Mus musculus Nsdhl (Sterol-4-alpha-carboxylate 3-dehydrogenase, decarboxylating) [Q9R1J0] (entries 1 to 196 of 393)

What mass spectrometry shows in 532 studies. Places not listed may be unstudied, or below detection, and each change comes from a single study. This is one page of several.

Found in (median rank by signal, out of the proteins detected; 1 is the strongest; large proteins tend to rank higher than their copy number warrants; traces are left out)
gonadal white adipocytes; #370 of 7600 (1 study)
hippocampal neurons; #360 of 7300 (2 studies, 290 to 430)
abscess interface (Mus musculus with Staphylococcus aureus); #230 of 2200 (1 study)
kidney abscess (Mus musculus with Staphylococcus aureus); #250 of 2100 (1 study)
lymph node fibroblastic reticular cells; #330 of 2800 (1 study)
pulmonary artery smooth muscle cells; #350 of 2200 (1 study)
gonadal adipose tissue; #600 of 6400 (1 study)
intestinal organoids; #510 of 4600 (3 studies, 440 to 580)
sperm; #520 of 4200 (3 studies, 340 to 1100)
cultured hippocampal neurons; #590 of 4400 (1 study)
dorsal root ganglion; #820 of 7900 (3 studies, 800 to 1800)
primary neurons; #890 of 9200 (1 study)
spinal cord neural stem cells; #700 of 5400 (1 study)
N9 microglia; #790 of 6300 (1 study)
LM3 cells; #770 of 5800 (1 study)
cortical astrocytes; #830 of 6500 (1 study)
C2C12 cells; #840 of 6100 (2 studies, 680 to 1000)
large intestine; #960 of 7300 (1 study)
cortical cultures; #760 of 4200 (1 study)
C2C12 myotubes; #730 of 3700 (4 studies, 420 to 1300)
cortical neurons; #840 of 4900 (9 studies, middle half 620 to 1400)
cancer-associated fibroblasts; #890 of 5500 (1 study)
AML12 cells; #770 of 4100 (3 studies, 420 to 2100)
hepatocytes; #1000 of 6600 (3 studies, 940 to 1000)
mini-oocytes; #1000 of 6000 (1 study)
retinal progenitor cells; #890 of 4700 (1 study)
cortical cultures (Mus musculus with Human alphaherpesvirus 1); #830 of 4100 (1 study)
IMG microglial cells; #1200 of 7700 (2 studies, 1100 to 1200)
small cell lung cancer cells; #1000 of 5700 (1 study)
subcutaneous white adipose tissue; #1100 of 6100 (3 studies, 600 to 2500)
mixed forebrain culture; #810 of 3300 (1 study)
colon epithelial cells; #970 of 4700 (5 studies, 700 to 1800)
epididymal white adipose tissue; #1100 of 5500 (4 studies, 190 to 2100)
NSC-34 cells; #1200 of 6300 (1 study)
small intestine epithelium; #960 of 4200 (2 studies, 830 to 1100)
iKras PDAC cells; #1100 of 5100 (1 study)
Hoxb8-derived neutrophils; #930 of 3900 (1 study)
mast cells; #1200 of 6600 (1 study)
small intestine; #1200 of 6000 (2 studies, 1000 to 1300)
liver; #1100 of 4800 (84 studies, middle half 870 to 1400)
calvarial osteoblasts; #1100 of 4800 (1 study)
ear dermis; #690 of 2000 (1 study)
neural stem cells; #1000 of 4000 (3 studies, 980 to 1100)
intestinal crypt (Paneth cell-enriched); #500 of 1000 (1 study)
cortex; #1300 of 6700 (1 study)
Neuro-2a cells; #1300 of 6900 (3 studies, 940 to 1900)
KP-1 cells; #960 of 3600 (1 study)
Y1 cells; #940 of 3400 (1 study)
RIL-175 cells; #710 of 1900 (1 study)
intestinal epithelial cells; #1400 of 7300 (1 study)
J774A.1 cells; #1300 of 5900 (1 study)
immortalized macrophages; #1200 of 4900 (1 study)
back skin dermis; #730 of 1900 (1 study)
cortical neurons (Mus musculus with West Nile virus); #1200 of 4800 (1 study)
reprogrammed hepatocytes; #1100 of 3800 (1 study)
pancreatic cancer cells; #1500 of 7100 (1 study)
tenocytes; #1400 of 6200 (1 study)
MutuDC cells; #1400 of 6400 (1 study)
fibroblasts; #1400 of 6400 (2 studies, 1300 to 1500)
liver-recruited macrophages; #1200 of 4600 (1 study)
colon epithelium (Mus musculus with Citrobacter rodentium); #1500 of 6300 (1 study)
MIN6 cells; #1700 of 8300 (1 study)
posterior presomitic mesoderm; #1600 of 7400 (1 study)
granulosa cells; #1000 of 3200 (1 study)
Hoxb8 progenitor cells; #1300 of 4800 (1 study)
TtT/GF cells; #820 of 2000 (1 study)
sciatic nerve; #1500 of 6400 (5 studies, 270 to 2600)
macrophages; #1400 of 5500 (2 studies, 1300 to 1500)
nucleus pulposus; #1200 of 4300 (1 study)
somites; #1600 of 7500 (1 study)
Th2 cells; #1600 of 7200 (2 studies, 830 to 2400)
gastric epithelial cells; #1300 of 4400 (1 study)
embryonic fibroblasts; #1400 of 5300 (24 studies, middle half 910 to 2000)
visceral adipose tissue; #1500 of 6300 (2 studies, 1200 to 1900)
BMA3.1A7 cells; #1400 of 5500 (1 study)
hematopoietic progenitor cells; #1600 of 6600 (1 study)
anterior presomitic mesoderm; #1700 of 7500 (1 study)
paw skin; #1600 of 6900 (2 studies, 1300 to 2000)
CGR8 cells; #1500 of 6000 (1 study)
NIH-3T3 cells; #1300 of 4600 (8 studies, middle half 940 to 1700)
E0771 cells; #1500 of 6000 (1 study)
intestinal villus; #630 of 1000 (1 study)
brainstem; #1100 of 3300 (1 study)
ileum; #1600 of 6100 (1 study)
cortico-hippocampal neurons; #1200 of 3800 (1 study)
bone marrow-derived dendritic cells (Mus musculus with Murine coronavirus); #1000 of 2600 (1 study)
jejunum; #1500 of 5400 (3 studies, 1200 to 1700)
spinal cord stem cell cultures; #1400 of 4900 (1 study)
cytotoxic T cells; #1700 of 6600 (5 studies, 1000 to 1900)
NCU10K cells; #1300 of 3600 (1 study)
distal colon; #1600 of 6000 (1 study)
gastruloids; #1500 of 5000 (1 study)
proximal colon; #1700 of 5900 (1 study)
KPK cells; #1300 of 3700 (1 study)
adipose tissue; #1800 of 6500 (1 study)
GT1-7 cells; #1300 of 3700 (1 study)
astrocytes; #1800 of 6800 (2 studies, 300 to 3400)
BV-2 cells; #1700 of 6100 (4 studies, 980 to 2200)
pericytes; #1600 of 5000 (1 study)
γδT17 cells; #1700 of 6100 (1 study)
colon; #1400 of 3900 (7 studies, 1100 to 2200)
intestine; #2000 of 7600 (3 studies, 1700 to 3800)
cecum; #1500 of 4200 (1 study)
activated B cells; #2000 of 7800 (2 studies, 1900 to 2200)
natural killer cells; #1600 of 4600 (2 studies, 880 to 2300)
cultured microglia; #2000 of 7000 (1 study)
3T3-L1 adipocytes; #1100 of 2200 (1 study)
RAW264.7 cells; #1700 of 5300 (3 studies, 1400 to 1900)
subcutaneous adipose tissue; #1800 of 6200 (2 studies, 1100 to 2500)
MEF cells; #1700 of 5100 (1 study)
testis; #1800 of 5500 (8 studies, middle half 1600 to 2500)
stomach; #2100 of 7700 (3 studies, 1000 to 3100)
T-cell blasts; #1500 of 4100 (1 study)
kidney medullary cells; #1600 of 4200 (1 study)
embryonic cerebral cortex; #1900 of 6200 (2 studies, 1600 to 2200)
bone marrow-derived macrophages; #1800 of 5600 (10 studies, middle half 1700 to 2100)
nucleus accumbens; #1800 of 5400 (1 study)
immortalized bone marrow-derived macrophages; #1800 of 5700 (2 studies, 1600 to 2100)
pancreatic cancer organoids; #1800 of 5100 (1 study)
kidney; #1800 of 5200 (24 studies, middle half 1400 to 2100)
head; #1900 of 5800 (1 study)
preosteoclasts; #1900 of 5600 (1 study)
embryo head; #2200 of 7400 (1 study)
skin fibroblasts; #1900 of 5400 (1 study)
CLU177 cells; #1700 of 4100 (1 study)
CT26 cells; #1200 of 2100 (1 study)
embryonic stem cells; #1800 of 5000 (21 studies, middle half 1700 to 2600)
CD8+ T cells; #2100 of 6700 (12 studies, middle half 1600 to 2800)
alveolar macrophages; #1600 of 4000 (1 study)
primary hepatocytes; #1800 of 4900 (2 studies, 850 to 2800)
MPC3 cells; #1300 of 2500 (1 study)
pancreas; #2200 of 7000 (3 studies, 1800 to 2400)
muscle; #1600 of 3500 (1 study)
glomerulus; #1700 of 4200 (3 studies, 1200 to 2800)
spinal cord macrophages; #2400 of 8400 (1 study)
B16 cells; #2000 of 5600 (1 study)
podocytes; #2300 of 7400 (1 study)
Ba/F3 cells; #1900 of 4900 (3 studies, 850 to 1900)
RAW264.7 cells (Mus musculus with Streptococcus suis); #1400 of 2800 (1 study)
inhibitory forebrain neurons; #1700 of 3800 (1 study)
ML-1 cells; #2300 of 7000 (1 study)
bone marrow-derived dendritic cells; #1500 of 2900 (2 studies, 1100 to 1900)
primary myoblasts; #2000 of 5000 (2 studies, 600 to 3300)
naive CD4+ T cells; #1900 of 4500 (1 study)
thymus; #2500 of 7800 (3 studies, 2000 to 3300)
spinal cord; #2000 of 5300 (2 studies, 920 to 3100)
brain endothelial cells; #1800 of 4300 (5 studies, 1200 to 2200)
kidney tubules; #2200 of 6100 (2 studies, 2100 to 2200)
cerebellum; #2300 of 6500 (4 studies, 1500 to 3000)
hippocampal slice culture; #1200 of 1800 (1 study)
B16-F10 cells; #2500 of 7400 (1 study)
bone marrow; #2500 of 7600 (2 studies, 1300 to 3700)
Pfa1 cells; #1900 of 4100 (1 study)
full-grown oocytes; #1900 of 4200 (1 study)
pre-B cells; #1600 of 3100 (1 study)
Pfa1 embryonic fibroblasts; #1300 of 1900 (1 study)
osteoclasts; #1700 of 3400 (1 study)
T cells; #2400 of 6800 (2 studies, 1800 to 3100)
bone marrow neutrophils; #1900 of 4100 (2 studies)
neocortex; #2100 of 5100 (1 study)
leukemia stem cells; #2300 of 6100 (2 studies, 2300 to 2400)
Hepa 1-6 cells; #2400 of 6100 (2 studies, 1800 to 2900)
muscle stem cells; #2300 of 5900 (2 studies, 1700 to 3000)
oocytes; #1800 of 3700 (3 studies, 1200 to 1900)
MH22a cells; #2500 of 6300 (1 study)
lung; #2500 of 6300 (15 studies, middle half 2100 to 3000)
lung tumor; #2300 of 5500 (1 study)
colon (Mus musculus with Citrobacter rodentium); #2200 of 4700 (1 study)
Paneth cells (Mus musculus with Salmonella enterica); #2200 of 4600 (1 study)
kidney glomerulus; #3000 of 8800 (1 study)
mIMCD-3 cells; #2200 of 4700 (1 study)
brown adipose tissue; #2200 of 4700 (7 studies, 850 to 3200)
CD4+ T cells; #2700 of 7100 (6 studies, 1300 to 3600)
blood progenitor cells; #3000 of 8300 (1 study)
pancreatic epithelial cells; #2400 of 5400 (1 study)
tendon; #1800 of 3000 (2 studies, 1400 to 2200)
activated CD4+ T cells; #2300 of 4800 (1 study)
back skin; #2000 of 3600 (1 study)
activated splenocytes; #2400 of 5000 (1 study)
AML cells; #2500 of 5600 (1 study)
thoracic aorta; #3000 of 7900 (1 study)
embryo; #2500 of 5400 (2 studies)
brain; #2600 of 5800 (27 studies, middle half 2000 to 3800)
ovary; #2800 of 6900 (2 studies, 2400 to 3300)
splenic red pulp macrophages; #2700 of 6400 (1 study)
spermatogonia; #2700 of 5900 (2 studies, 2400 to 2900)
cerebral cortex; #2800 of 6700 (8 studies, middle half 2200 to 3400)
lung neutrophils; #2300 of 4200 (1 study)
glomeruli; #3400 of 9700 (1 study)
neuroblastoma tumor; #3200 of 8200 (2 studies, 3200 to 3300)
pancreatic islets; #3300 of 8400 (3 studies, 3100 to 3400)
lens; #2000 of 3100 (2 studies)
Th17 cells; #2400 of 4600 (2 studies, 2200 to 2700)
spleen; #3000 of 7000 (10 studies, middle half 2100 to 3600)
Paneth cells; #2500 of 4600 (1 study)
bEnd.3 cells; #2700 of 5300 (2 studies, 2400 to 2900)